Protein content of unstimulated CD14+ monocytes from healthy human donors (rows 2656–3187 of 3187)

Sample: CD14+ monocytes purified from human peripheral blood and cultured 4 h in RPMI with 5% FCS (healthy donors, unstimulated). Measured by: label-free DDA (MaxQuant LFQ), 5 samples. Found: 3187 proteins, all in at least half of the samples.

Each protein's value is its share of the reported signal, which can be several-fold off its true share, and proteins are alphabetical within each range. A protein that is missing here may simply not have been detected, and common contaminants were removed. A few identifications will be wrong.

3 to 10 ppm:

| gene name | protein |
| --- | --- |
| AAMDC | Mth938 domain-containing protein |
| AARS2 | Alanine--tRNA ligase, mitochondrial |
| ABCD1 | ATP-binding cassette sub-family D member 1 |
| ABCD3 | ATP-binding cassette sub-family D member 3 |
| ABCF2 | ATP-binding cassette sub-family F member 2 |
| ABCF3 | ATP-binding cassette sub-family F member 3 |
| ABI3 | ABI gene family member 3 |
| ACADSB | Short/branched chain specific acyl-CoA dehydrogenase, mitochondrial |
| ACOT8 | Acyl-coenzyme A thioesterase 8 |
| ACP2 | Lysosomal acid phosphatase |
| AGA | N(4)-(beta-N-acetylglucosaminyl)-L-asparaginase |
| AKAP8L | A-kinase anchor protein 8-like |
| ALDH3A2 | Aldehyde dehydrogenase family 3 member A2 |
| AP1G2 | AP-1 complex subunit gamma-like 2 |
| APLP2 | Amyloid beta precursor like protein 2 |
| APOBEC3A/APOBEC3B | DNA dC->dU-editing enzyme APOBEC-3A |
| APOL3 | Apolipoprotein L3 |
| AQR | RNA helicase aquarius |
| ARAF | Serine/threonine-protein kinase A-Raf |
| ARHGAP15 | Rho GTPase-activating protein 15 |
| ARHGAP26 | Rho GTPase-activating protein 26 |
| ASMTL | Probable bifunctional dTTP/UTP pyrophosphatase/methyltransferase protein |
| ATP2B1 | Plasma membrane calcium-transporting ATPase 1 |
| ATP5IF1 | ATPase inhibitor, mitochondrial |
| ATXN2 | Ataxin-2 |
| BACH1 | Transcription regulator protein BACH1 |
| BAG4 | BAG family molecular chaperone regulator 4 |
| BAZ1A | Bromodomain adjacent to zinc finger domain protein 1A |
| BCL7C | B-cell CLL/lymphoma 7 protein family member C |
| BCR | Breakpoint cluster region protein |
| BLOC1S5 | Biogenesis of lysosome-related organelles complex 1 subunit 5 |
| BOP1 | Ribosome biogenesis protein BOP1 |
| BRCC3 | Lys-63-specific deubiquitinase BRCC36 |
| BRI3BP | BRI3-binding protein |
| BUD31 | Protein BUD31 homolog |
| BZW2 | eIF5-mimic protein 1 |
| C11orf68 | UPF0696 protein C11orf68 |
| C1orf162 | Transmembrane protein C1orf162 |
| CALD1 | Caldesmon |
| CARM1 | Histone-arginine methyltransferase CARM1 |
| CARS2 | Probable cysteine--tRNA ligase, mitochondrial |
| CASP10 | Caspase-10 |
| CD2BP2 | CD2 antigen cytoplasmic tail-binding protein 2 |
| CD46 | Membrane cofactor protein |
| CD99 | CD99 antigen |
| CDC42EP3 | Cdc42 effector protein 3 |
| CHAMP1 | Chromosome alignment-maintaining phosphoprotein 1 |
| CHKB | Choline/ethanolamine kinase |
| CHMP7 | Charged multivesicular body protein 7 |
| CLCC1 | Chloride channel CLIC-like protein 1 |
| CMAS | N-acylneuraminate cytidylyltransferase |
| CNOT2 | CCR4-NOT transcription complex subunit 2 |
| CNOT9 | CCR4-NOT transcription complex subunit 9 |
| CNPY4 | Protein canopy homolog 4 |
| COA4 | Cytochrome c oxidase assembly factor 4 homolog, mitochondrial |
| COMMD4 | COMM domain-containing protein 4 |
| COMMD5 | COMM domain-containing protein 5 |
| COMMD8 | COMM domain-containing protein 8 |
| COMP | Cartilage oligomeric matrix protein |
| COPS7A | COP9 signalosome complex subunit 7a |
| CPNE2 | Copine-2 |
| CRNKL1 | Crooked neck-like protein 1 |
| CRYL1 | Lambda-crystallin homolog |
| CRYZL1 | Quinone oxidoreductase-like protein 1 |
| CTDP1 | RNA polymerase II subunit A C-terminal domain phosphatase |
| CTSA | Lysosomal protective protein |
| CTSL | Procathepsin L |
| Cul1 | Cullin-1 |
| CYB5R1 | NADH-cytochrome b5 reductase 1 |
| CYBRD1 | Plasma membrane ascorbate-dependent reductase CYBRD1 |
| CYP27A1 | Sterol 26-hydroxylase, mitochondrial |
| CYTH1 | Cytohesin-1 |
| DBR1 | Lariat debranching enzyme |
| DDX18 | ATP-dependent RNA helicase DDX18 |
| DDX19A | ATP-dependent RNA helicase DDX19A |
| DDX41 | Probable ATP-dependent RNA helicase DDX41 |
| DDX50 | ATP-dependent RNA helicase DDX50 |
| DENND10/DENND10P1 | DENN domain-containing protein 10 |
| DENND4B | DENN domain-containing protein 4B |
| DGKA | Diacylglycerol kinase alpha |
| DHX16 | Pre-mRNA-splicing factor ATP-dependent RNA helicase DHX16 |
| DLGAP4 | Disks large-associated protein 4 |
| DMXL2 | DmX-like protein 2 |
| DNAJC1 | DnaJ homolog subfamily C member 1 |
| DNAJC10 | DnaJ homolog subfamily C member 10 |
| DNAJC17 | DnaJ homolog subfamily C member 17 |
| DRAP1 | Dr1-associated corepressor |
| DYNC1LI2 | Cytoplasmic dynein 1 light intermediate chain 2 |
| EIF2B1 | Translation initiation factor eIF2B subunit alpha |
| EIF2B2 | Translation initiation factor eIF2B subunit beta |
| EIF2B3 | Translation initiation factor eIF2B subunit gamma |
| EMC1 | ER membrane protein complex subunit 1 |
| EML2 | Echinoderm microtubule-associated protein-like 2 |
| ENOPH1 | Enolase-phosphatase E1 |
| ENTPD1 | Ectonucleoside triphosphate diphosphohydrolase 1 |
| EPB41L2 | Band 4.1-like protein 2 |
| EPX | Eosinophil peroxidase |
| EXOC2 | Exocyst complex component 2 |
| EXOC3 | Exocyst complex component 3 |
| FAF1 | FAS-associated factor 1 |
| FAM162A | Protein FAM162A |
| FAM32A | Protein FAM32A |
| FAM76B | Protein FAM76B |
| FDXR | NADPH:adrenodoxin oxidoreductase, mitochondrial |
| FECH | Ferrochelatase, mitochondrial |
| FOSL2 | Fos-related antigen 2 |
| FTO | Alpha-ketoglutarate-dependent dioxygenase FTO |
| FTSJ3 | pre-rRNA 2'-O-ribose RNA methyltransferase FTSJ3 |
| GABPA | GA-binding protein alpha chain |
| GAPT | Protein GAPT |
| GBF1 | Golgi-specific brefeldin A-resistance guanine nucleotide exchange factor 1 |
| GBP5 | Guanylate-binding protein 5 |
| GCSH | Glycine cleavage system H protein, mitochondrial |
| GFPT1 | Glutamine--fructose-6-phosphate aminotransferase [isomerizing] 1 |
| GGA3 | ADP-ribosylation factor-binding protein GGA3 |
| GLA | Alpha-galactosidase A |
| GOLGA5 | Golgin subfamily A member 5 |
| GOLPH3 | Golgi phosphoprotein 3 |
| GOSR1 | Golgi SNAP receptor complex member 1 |
| GP1BA | Platelet glycoprotein Ib alpha chain |
| GP5 | Platelet glycoprotein V |
| GPD1L | Glycerol-3-phosphate dehydrogenase 1-like protein |
| GTF2A1 | Transcription initiation factor IIA subunit 1 |
| GTF3C5 | General transcription factor 3C polypeptide 5 |
| H1-1 | Histone H1.1 |
| H6PD | GDH/6PGL endoplasmic bifunctional protein |
| HEATR3 | HEAT repeat-containing protein 3 |
| HGH1 | Protein HGH1 homolog |
| HLA-DPA1 | HLA class II histocompatibility antigen, DP alpha 1 chain |
| HLA-DQB1 | HLA class II histocompatibility antigen, DQ beta 1 chain |
| HLA-E | HLA class I histocompatibility antigen, alpha chain E |
| HLA-F | HLA class I histocompatibility antigen, alpha chain F |
| HM13 | Signal peptide peptidase |
| HMBS | Porphobilinogen deaminase |
| HMG20A | High mobility group protein 20A |
| HMGN3 | High mobility group nucleosome-binding domain-containing protein 3 |
| HPSE | Heparanase |
| HSD17B12 | Very-long-chain 3-oxoacyl-CoA reductase |
| HSPB1 | Heat shock protein beta-1 |
| HTT | Huntingtin |
| IAH1 | Isoamyl acetate-hydrolyzing esterase 1 homolog |
| IKBIP | Inhibitor of nuclear factor kappa-B kinase-interacting protein |
| INF2 | Inverted formin-2 |
| IPCEF1/CNK3/IPCEF1 | Interactor protein for cytohesin exchange factors 1 |
| IPO7 | Importin-7 |
| ISCA2 | Iron-sulfur cluster assembly 2 homolog, mitochondrial |
| JAK1 | Tyrosine-protein kinase JAK1 |
| KDM1A | Lysine-specific histone demethylase 1A |
| KIAA0930 | Uncharacterized protein KIAA0930 |
| KMT2A | Histone-lysine N-methyltransferase 2A |
| KPNA6 | Importin subunit alpha-7 |
| KRI1 | Protein KRI1 homolog |
| LMF2 | Lipase maturation factor 2 |
| LSM1 | U6 snRNA-associated Sm-like protein LSm1 |
| LST1 | Leukocyte-specific transcript 1 protein |
| LTB4R | Leukotriene B4 receptor 1 |
| LTF | Lactotransferrin |
| LUC7L | Putative RNA-binding protein Luc7-like 1 |
| LYSMD2 | LysM and putative peptidoglycan-binding domain-containing protein 2 |
| MAD1L1 | Mitotic spindle assembly checkpoint protein MAD1 |
| MAGED2 | Melanoma-associated antigen D2 |
| MANF | Mesencephalic astrocyte-derived neurotrophic factor |
| MAP3K2 | Mitogen-activated protein kinase kinase kinase 2 |
| MCM5 | DNA replication licensing factor MCM5 |
| MCM6 | DNA replication licensing factor MCM6 |
| MCTS1 | Malignant T-cell-amplified sequence 1 |
| MDC1 | Mediator of DNA damage checkpoint protein 1 |
| METTL3 | N(6)-adenosine-methyltransferase catalytic subunit METTL3 |
| MGST1 | Microsomal glutathione S-transferase 1 |
| MICU1 | Calcium uptake protein 1, mitochondrial |
| MINK1 | Misshapen-like kinase 1 |
| MMAB | Corrinoid adenosyltransferase MMAB |
| MORF4L1 | Mortality factor 4-like protein 1 |
| MOSPD2 | Motile sperm domain-containing protein 2 |
| MPG | DNA-3-methyladenine glycosylase |
| MPV17 | Mitochondrial inner membrane protein Mpv17 |
| MRPL1 | Large ribosomal subunit protein uL1m |
| MRPL10 | Large ribosomal subunit protein uL10m |
| MRPL14 | Large ribosomal subunit protein uL14m |
| MRPL17 | Large ribosomal subunit protein bL17m |
| MRPL24 | Large ribosomal subunit protein uL24m |
| MRPL40 | Large ribosomal subunit protein mL40 |
| MRPL45 | Large ribosomal subunit protein mL45 |
| MRPS14 | Small ribosomal subunit protein uS14m |
| MRPS18A | Large ribosomal subunit protein mL66 |
| MRPS22 | Small ribosomal subunit protein mS22 |
| MRPS23 | Small ribosomal subunit protein mS23 |
| MRPS34 | Small ribosomal subunit protein mS34 |
| MSH6 | DNA mismatch repair protein Msh6 |
| MTARC1 | Mitochondrial amidoxime-reducing component 1 |
| MTOR | Serine/threonine-protein kinase mTOR |
| MTSS1 | Protein MTSS 1 |
| MYCBP2 | E3 ubiquitin-protein ligase MYCBP2 |
| MYL9 | Myosin regulatory light polypeptide 9 |
| MYO1E | Unconventional myosin-Ie |
| NADK2 | NAD kinase 2, mitochondrial |
| NAE1 | NEDD8-activating enzyme E1 regulatory subunit |
| NCBP3 | Nuclear cap-binding protein subunit 3 |
| NDUFA1 | NADH dehydrogenase [ubiquinone] 1 alpha subcomplex subunit 1 |
| NDUFB5 | NADH dehydrogenase [ubiquinone] 1 beta subcomplex subunit 5, mitochondrial |
| NDUFB7 | NADH dehydrogenase [ubiquinone] 1 beta subcomplex subunit 7 |
| NELFA | Negative elongation factor A |
| NELFB | Negative elongation factor B |
| NFYC | Nuclear transcription factor Y subunit gamma |
| NHLRC2 | NHL repeat-containing protein 2 |
| NMES1 | Normal mucosa of esophagus-specific gene 1 protein |
| NMNAT1 | Nicotinamide/nicotinic acid mononucleotide adenylyltransferase 1 |
| NOMO1 | BOS complex subunit NOMO1 |
| NOP16 | Nucleolar protein 16 |
| NR2C2 | Nuclear receptor subfamily 2 group C member 2 |
| NRDC | Nardilysin |
| NTMT1 | N-terminal Xaa-Pro-Lys N-methyltransferase 1 |
| NTPCR | Cancer-related nucleoside-triphosphatase |
| NUDT3 | Diphosphoinositol polyphosphate phosphohydrolase 1 |
| NUP205 | Nuclear pore complex protein Nup205 |
| NUP58 | Nucleoporin p58/p45 |
| NUP88 | Nuclear pore complex protein Nup88 |
| OGFRL1 | Opioid growth factor receptor-like protein 1 |
| OSGEP | tRNA N6-adenosine threonylcarbamoyltransferase |
| P4HA1 | Prolyl 4-hydroxylase subunit alpha-1 |
| PAIP2 | Polyadenylate-binding protein-interacting protein 2 |
| PANK2 | Pantothenate kinase 2, mitochondrial |
| PAPOLA | Poly(A) polymerase alpha |
| PCBD1 | Pterin-4-alpha-carbinolamine dehydratase |
| PCCB | Propionyl-CoA carboxylase beta chain, mitochondrial |
| PCID2 | PCI domain-containing protein 2 |
| PDK3 | [Pyruvate dehydrogenase (acetyl-transferring)] kinase isozyme 3, mitochondrial |
| PEF1 | Peflin |
| PEX11B | Peroxisomal membrane protein 11B |
| PHKG2 | Phosphorylase b kinase gamma catalytic chain, liver/testis isoform |
| PHRF1 | PHD and RING finger domain-containing protein 1 |
| PIGS | GPI-anchor transamidase component PIGS |
| PIK3C3 | Phosphatidylinositol 3-kinase catalytic subunit type 3 |
| PIK3CD | Phosphatidylinositol 4,5-bisphosphate 3-kinase catalytic subunit delta isoform |
| PIP4P1 | Type 1 phosphatidylinositol 4,5-bisphosphate 4-phosphatase |
| PLBD2 | Putative phospholipase B-like 2 |
| PLD3 | 5'-3' exonuclease PLD3 |
| PLEKHA2 | Pleckstrin homology domain-containing family A member 2 |
| PLGRKT | Plasminogen receptor (KT) |
| PLOD1 | Procollagen-lysine,2-oxoglutarate 5-dioxygenase 1 |
| POGLUT1 | Protein O-glucosyltransferase 1 |
| POGLUT3 | Protein O-glucosyltransferase 3 |
| POLD1 | DNA polymerase delta catalytic subunit |
| POLD2 | DNA polymerase delta subunit 2 |
| POLR2E | DNA-directed RNA polymerases I, II, and III subunit RPABC1 |
| POLR2L | DNA-directed RNA polymerases I, II, and III subunit RPABC5 |
| PPFIA1 | Liprin-alpha-1 |
| PPIL4 | Peptidyl-prolyl cis-trans isomerase-like 4 |
| PPP2R5E | Serine/threonine-protein phosphatase 2A 56 kDa regulatory subunit epsilon isoform |
| PPP3CB | Serine/threonine-protein phosphatase 2B catalytic subunit beta isoform |
| PPP4R3A | Serine/threonine-protein phosphatase 4 regulatory subunit 3A |
| PPWD1 | Peptidylprolyl isomerase domain and WD repeat-containing protein 1 |
| PRKRA | Interferon-inducible double-stranded RNA-dependent protein kinase activator A |
| PRMT1 | Protein arginine N-methyltransferase 1 |
| PRPSAP2 | Phosphoribosyl pyrophosphate synthase-associated protein 2 |
| PSMB6 | Proteasome subunit beta type-6 |
| PTCD3 | Small ribosomal subunit protein mS39 |
| PTPN2 | Tyrosine-protein phosphatase non-receptor type 2 |
| PTPN7 | Tyrosine-protein phosphatase non-receptor type 7 |
| PTRH2 | Peptidyl-tRNA hydrolase 2, mitochondrial |
| PUDP | Pseudouridine-5'-phosphatase |
| PXK | PX domain-containing protein kinase-like protein |
| RAB24 | Ras-related protein Rab-24 |
| RAB32 | Ras-related protein Rab-32 |
| RAB34 | Ras-related protein Rab-34 |
| RAB5A | Ras-related protein Rab-5A |
| RABIF | Guanine nucleotide exchange factor MSS4 |
| RBM26 | RNA-binding protein 26 |
| RBM27 | RNA-binding protein 27 |
| RBM33 | RNA-binding protein 33 |
| RBM47 | RNA-binding protein 47 |
| REEP4 | Receptor expression-enhancing protein 4 |
| RENBP | N-acylglucosamine 2-epimerase |
| RFC1 | Replication factor C subunit 1 |
| RFTN1 | Raftlin |
| RFX1 | MHC class II regulatory factor RFX1 |
| RIC8A | Chaperone Ric-8A |
| RIPK1 | Receptor-interacting serine/threonine-protein kinase 1 |
| RIPOR2 | Rho family-interacting cell polarization regulator 2 |
| RNF113A | E3 ubiquitin-protein ligase RNF113A |
| RRM2B | Ribonucleoside-diphosphate reductase subunit M2 B |
| RTCA | RNA 3'-terminal phosphate cyclase |
| RYBP | RING1 and YY1-binding protein |
| SAMD9 | Sterile alpha motif domain-containing protein 9 |
| SAMM50 | Sorting and assembly machinery component 50 homolog |
| SAP130 | Histone deacetylase complex subunit SAP130 |
| SCAF11 | Protein SCAF11 |
| SCIMP | SLP adapter and CSK-interacting membrane protein |
| SCLY | Selenocysteine lyase |
| SCYL2 | SCY1-like protein 2 |
| SEC11A | Signal peptidase complex catalytic subunit SEC11A |
| SEC24A | Protein transport protein Sec24A |
| SEC24B | Protein transport protein Sec24B |
| SEC24D | Protein transport protein Sec24D |
| SEMA4A | Semaphorin-4A |
| SEPTIN11 | Septin-11 |
| SERF2 | Small EDRK-rich factor 2 |
| SFXN2 | Sideroflexin-2 |
| SGK3 | Serine/threonine-protein kinase Sgk3 |
| SGPL1 | Sphingosine-1-phosphate lyase 1 |
| SGSH | N-sulphoglucosamine sulphohydrolase |
| SHMT1 | Serine hydroxymethyltransferase, cytosolic |
| SHOC2 | Leucine-rich repeat protein SHOC-2 |
| SIGLEC10 | Sialic acid-binding Ig-like lectin 10 |
| SIGLEC7 | Sialic acid-binding Ig-like lectin 7 |
| SIRT2 | NAD-dependent protein deacetylase sirtuin-2 |
| SLC27A4 | Long-chain fatty acid transport protein 4 |
| SLC35F6 | Solute carrier family 35 member F6 |
| SLC44A1 | Choline transporter-like protein 1 |
| SNF8 | Vacuolar-sorting protein SNF8 |
| SNX17 | Sorting nexin-17 |
| SNX9 | Sorting nexin-9 |
| SORL1 | Sortilin-related receptor |
| SORT1 | Sortilin |
| SP110 | Sp110 nuclear body protein |
| SPATA13 | Spermatogenesis-associated protein 13 |
| SRC | Proto-oncogene tyrosine-protein kinase Src |
| STAU1 | Double-stranded RNA-binding protein Staufen homolog 1 |
| STK39 | STE20/SPS1-related proline-alanine-rich protein kinase |
| STX16 | Syntaxin-16 |
| STX18 | Syntaxin-18 |
| SUMO3 | Small ubiquitin-related modifier 3 |
| SVIL | Supervillin |
| SYNE1 | Nesprin-1 |
| SYNRG | Synergin gamma |
| SYTL1 | Synaptotagmin-like protein 1 |
| TAF4 | Transcription initiation factor TFIID subunit 4 |
| TAF6 | Transcription initiation factor TFIID subunit 6 |
| TANK | TRAF family member-associated NF-kappa-B activator |
| TAX1BP3 | Tax1-binding protein 3 |
| TERF2 | Telomeric repeat-binding factor 2 |
| TEX264 | Testis-expressed protein 264 |
| THOC6 | THO complex subunit 6 |
| THOC7 | THO complex subunit 7 |
| TIMM10 | Mitochondrial import inner membrane translocase subunit Tim10 |
| TLE3 | Transducin-like enhancer protein 3 |
| TLR8 | Toll-like receptor 8 |
| TMEM192 | Transmembrane protein 192 |
| TMX4 | Thioredoxin-related transmembrane protein 4 |
| TOM1L2 | TOM1-like protein 2 |
| TOMM20 | Mitochondrial import receptor subunit TOM20 homolog |
| TOR1AIP2 | Torsin-1A-interacting protein 2 |
| TOR2A | Torsin-2A |
| TPRKB | EKC/KEOPS complex subunit TPRKB |
| TRABD | TraB domain-containing protein |
| TRAPPC10 | Trafficking protein particle complex subunit 10 |
| TRAPPC6B | Trafficking protein particle complex subunit 6B |
| TRIP4 | Activating signal cointegrator 1 |
| TRMT10C | tRNA methyltransferase 10 homolog C |
| TYK2 | Non-receptor tyrosine-protein kinase TYK2 |
| UBA52 | Ubiquitin-ribosomal protein eL40 fusion protein |
| UBE2G2 | Ubiquitin-conjugating enzyme E2 G2 |
| UBE3A | Ubiquitin-protein ligase E3A |
| UBE3C | Ubiquitin-protein ligase E3C |
| UBE4A | Ubiquitin conjugation factor E4 A |
| UPP1 | Uridine phosphorylase 1 |
| USF1 | Upstream stimulatory factor 1 |
| USP47 | Ubiquitin carboxyl-terminal hydrolase 47 |
| USP48 | Ubiquitin carboxyl-terminal hydrolase 48 |
| UTP18 | U3 small nucleolar RNA-associated protein 18 homolog |
| VPS26B | Vacuolar protein sorting-associated protein 26B |
| VPS36 | Vacuolar protein-sorting-associated protein 36 |
| VPS37A | Vacuolar protein sorting-associated protein 37A |
| VPS37C | Vacuolar protein sorting-associated protein 37C |
| VPS51 | Vacuolar protein sorting-associated protein 51 homolog |
| VPS53 | Vacuolar protein sorting-associated protein 53 homolog |
| WAPL | Wings apart-like protein homolog |
| WDR18 | WD repeat-containing protein 18 |
| WDR81 | WD repeat-containing protein 81 |
| WIPI2 | WD repeat domain phosphoinositide-interacting protein 2 |
| YTHDF3 | YTH domain-containing family protein 3 |
| ZBTB7A | Zinc finger and BTB domain-containing protein 7A |
| ZFP91 | E3 ubiquitin-protein ligase ZFP91 |
| ZMPSTE24 | CAAX prenyl protease 1 homolog |

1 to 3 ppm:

| gene | protein name |
| --- | --- |
| ADO | 2-aminoethanethiol dioxygenase |
| ALDH18A1 | Delta-1-pyrroline-5-carboxylate synthase |
| ANXA3 | Annexin A3 |
| AP1S1 | AP-1 complex subunit sigma-1A |
| APP | Amyloid-beta precursor protein |
| ARHGAP31 | Rho GTPase-activating protein 31 |
| ARID1B | AT-rich interactive domain-containing protein 1B |
| ARL1 | ADP-ribosylation factor-like protein 1 |
| ARMC10 | Armadillo repeat-containing protein 10 |
| ARNT | Aryl hydrocarbon receptor nuclear translocator |
| ARSA | Arylsulfatase A |
| ATF7IP | Activating transcription factor 7-interacting protein 1 |
| ATP6AP1 | V-type proton ATPase subunit S1 |
| BCAP29 | B-cell receptor-associated protein 29 |
| BRIX1 | Ribosome biogenesis protein BRX1 homolog |
| C9orf72 | Guanine nucleotide exchange factor C9orf72 |
| CAMK1/CAMK1D | Calcium/calmodulin-dependent protein kinase type 1 |
| CARD6 | Caspase recruitment domain-containing protein 6 |
| CCDC51 | Mitochondrial potassium channel |
| CCDC86 | Coiled-coil domain-containing protein 86 |
| CDC73 | Parafibromin |
| CENPB | Major centromere autoantigen B |
| CHMP3 | Charged multivesicular body protein 3 |
| COQ6 | Ubiquinone biosynthesis monooxygenase COQ6, mitochondrial |
| CRELD2 | Protein disulfide isomerase CRELD2 |
| CRTC2 | CREB-regulated transcription coactivator 2 |
| CSNK1A1 | Casein kinase I isoform alpha |
| CTNNBIP1 | Beta-catenin-interacting protein 1 |
| CTPS2 | CTP synthase 2 |
| CWC27 | Spliceosome-associated protein CWC27 homolog |
| CXCR4 | C-X-C chemokine receptor type 4 |
| DDX24 | ATP-dependent RNA helicase DDX24 |
| DENND1C | DENN domain-containing protein 1C |
| DENND3 | DENN domain-containing protein 3 |
| DHRS1 | Dehydrogenase/reductase SDR family member 1 |
| DNAJB6 | DnaJ homolog subfamily B member 6 |
| DNAJC2 | DnaJ homolog subfamily C member 2 |
| DRG2 | Developmentally-regulated GTP-binding protein 2 |
| DTNBP1 | Dysbindin |
| EDC3 | Enhancer of mRNA-decapping protein 3 |
| EIF4E3 | Eukaryotic translation initiation factor 4E type 3 |
| ELOA | Elongin-A |
| ELP5 | Elongator complex protein 5 |
| EMC10 | ER membrane protein complex subunit 10 |
| ENDOD1 | Endonuclease domain-containing 1 protein |
| ENG | Endoglin |
| ETV6 | Transcription factor ETV6 |
| EXOC8 | Exocyst complex component 8 |
| EXOSC5 | Exosome complex component RRP46 |
| FGD4 | FYVE, RhoGEF and PH domain-containing protein 4 |
| FLAD1 | FAD synthase |
| FRYL | Protein furry homolog-like |
| GALNS | N-acetylgalactosamine-6-sulfatase |
| GAR1 | H/ACA ribonucleoprotein complex subunit 1 |
| GEMIN2 | Gem-associated protein 2 |
| GFER | FAD-linked sulfhydryl oxidase ALR |
| GLUL | Glutamine synthetase |
| GPATCH8 | G patch domain-containing protein 8 |
| GTF3C4 | General transcription factor 3C polypeptide 4 |
| GUK1 | Guanylate kinase |
| HACD3 | Very-long-chain (3R)-3-hydroxyacyl-CoA dehydratase 3 |
| HDAC4 | Histone deacetylase 4 |
| HEATR5B | HEAT repeat-containing protein 5B |
| HGFAC | Hepatocyte growth factor activator serine protease |
| HSF1 | Heat shock factor protein 1 |
| IFIT1 | Antiviral innate immune response effector IFIT1 |
| INTS4 | Integrator complex subunit 4 |
| INTS7 | Integrator complex subunit 7 |
| ITPRIP | Inositol 1,4,5-trisphosphate receptor-interacting protein |
| JAK2 | Tyrosine-protein kinase JAK2 |
| KDSR | 3-ketodihydrosphingosine reductase |
| KLRF1 | Killer cell lectin-like receptor subfamily F member 1 |
| MCU | Calcium uniporter protein, mitochondrial |
| MED15 | Mediator of RNA polymerase II transcription subunit 15 |
| MED4 | Mediator of RNA polymerase II transcription subunit 4 |
| MEN1 | Menin |
| MMUT | Methylmalonyl-CoA mutase, mitochondrial |
| MNAT1 | CDK-activating kinase assembly factor MAT1 |
| MPHOSPH8 | M-phase phosphoprotein 8 |
| MRPL2 | Large ribosomal subunit protein uL2m |
| MRPL23 | Large ribosomal subunit protein uL23m |
| MRPL37 | Large ribosomal subunit protein mL37 |
| MRPL42 | Large ribosomal subunit protein mL42 |
| MRPS11 | Small ribosomal subunit protein uS11m |
| MTFR1L | Mitochondrial fission regulator 1-like |
| MTX1 | Metaxin-1 |
| NBAS | NBAS subunit of NRZ tethering complex |
| NCAPD2 | Condensin complex subunit 1 |
| NCAPG | Condensin complex subunit 3 |
| NEDD1 | Protein NEDD1 |
| NFU1 | NFU1 iron-sulfur cluster scaffold homolog, mitochondrial |
| NMRAL1 | NmrA-like family domain-containing protein 1 |
| NOL7 | U3 small nucleolar RNA-associated protein NOL7 |
| NOP9 | Nucleolar protein 9 |
| NPL | N-acetylneuraminate lyase |
| NT5DC1 | 5'-nucleotidase domain-containing protein 1 |
| NUDT2 | Bis(5'-nucleosyl)-tetraphosphatase [asymmetrical] |
| OSCAR | Osteoclast-associated immunoglobulin-like receptor |
| PAG1 | Phosphoprotein associated with glycosphingolipid-enriched microdomains 1 |
| PCBD2 | Pterin-4-alpha-carbinolamine dehydratase 2 |
| PDE4DIP | Myomegalin |
| PDHX | Pyruvate dehydrogenase protein X component, mitochondrial |
| PDPK1/PDPK2P | 3-phosphoinositide-dependent protein kinase 1 |
| PEX14 | Peroxisomal membrane protein PEX14 |
| PITHD1 | PITH domain-containing protein 1 |
| PLCL2 | Inactive phospholipase C-like protein 2 |
| PLD1 | Phospholipase D1 |
| PLEKHO1 | Pleckstrin homology domain-containing family O member 1 |
| POLD4 | DNA polymerase delta subunit 4 |
| PPIL2 | RING-type E3 ubiquitin-protein ligase PPIL2 |
| PSEN1 | Presenilin-1 |
| PUS1 | Pseudouridylate synthase 1 homolog |
| RBBP9 | Serine hydrolase RBBP9 |
| RELA | Transcription factor p65 |
| RGS3 | Regulator of G-protein signaling 3 |
| RIT1 | GTP-binding protein Rit1 |
| RNF31 | E3 ubiquitin-protein ligase RNF31 |
| RNF7 | RING-box protein 2 |
| RUNX1 | Runt-related transcription factor 1 |
| RWDD1 | RWD domain-containing protein 1 |
| SDF2 | Stromal cell-derived factor 2 |
| SIKE1 | Suppressor of IKBKE 1 |
| SIRT5 | NAD-dependent protein deacylase sirtuin-5, mitochondrial |
| SKIC2 | Superkiller complex protein 2 |
| SLC39A11 | Zinc transporter ZIP11 |
| SLFN5 | Schlafen family member 5 |
| SNX4 | Sorting nexin-4 |
| SPEN | Msx2-interacting protein |
| SRPK1 | SRSF protein kinase 1 |
| SSNA1 | Microtubule nucleation factor SSNA1 |
| SSU72 | RNA polymerase II subunit A C-terminal domain phosphatase SSU72 |
| STRIP1 | Striatin-interacting protein 1 |
| TAF9 | Transcription initiation factor TFIID subunit 9 |
| TANGO2 | Transport and Golgi organization protein 2 homolog |
| TASOR | Protein TASOR |
| TBCD | Tubulin-specific chaperone D |
| TBCE | Tubulin-specific chaperone E |
| TM9SF4 | Transmembrane 9 superfamily member 4 |
| TPCN1 | Two pore channel protein 1 |
| TRMT1L | tRNA (guanine(27)-N(2))-dimethyltransferase |
| TSR2 | Pre-rRNA-processing protein TSR2 homolog |
| TUBB4A | Tubulin beta-4A chain |
| UBE2G1 | Ubiquitin-conjugating enzyme E2 G1 |
| UBE2Q1 | Ubiquitin-conjugating enzyme E2 Q1 |
| UBFD1 | Ubiquitin domain-containing protein UBFD1 |
| VPS41 | Vacuolar protein sorting-associated protein 41 homolog |
| WDR26 | WD repeat-containing protein 26 |
| WDR33 | pre-mRNA 3' end processing protein WDR33 |
| WDR43 | WD repeat-containing protein 43 |
| XPA | DNA repair protein complementing XP-A cells |
| ZFYVE19 | Abscission/NoCut checkpoint regulator |
| ZNF148 | Zinc finger protein 148 |

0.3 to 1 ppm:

| gene name | protein |
| --- | --- |
| CDK6 | Cyclin-dependent kinase 6 |
| FAM118B | Protein FAM118B |
| IFIT3 | Interferon-induced protein with tetratricopeptide repeats 3 |
| PARP9 | Protein mono-ADP-ribosyltransferase PARP9 |
| SEH1L | Nucleoporin SEH1 |
| TEP1 | Telomerase protein component 1 |